Title: Mus musculus St8sia2 Alpha-2,8-sialyltransferase 8B

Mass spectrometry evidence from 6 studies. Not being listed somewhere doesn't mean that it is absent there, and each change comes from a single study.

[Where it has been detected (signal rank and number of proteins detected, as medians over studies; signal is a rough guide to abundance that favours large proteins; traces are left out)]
  primary neurons: #4500 of 9200 (1 study)
  podocytes: #4700 of 7400 (1 study)
  cortical neurons: #4700 of 6900 (1 study)

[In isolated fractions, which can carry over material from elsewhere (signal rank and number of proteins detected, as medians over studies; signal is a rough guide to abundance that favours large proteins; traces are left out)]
  primary neurons, secretome: #25 of 97 (1 study)

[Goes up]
  primary myoblasts isolated from mouse gastrocnemius muscle and expanded in culture; ERK inhibitor (24 h) vs DMSO: 13× (n=3)
  secretome of primary mouse neurons in culture; iRhom1 knockout vs wild type: 1.8× (n=6)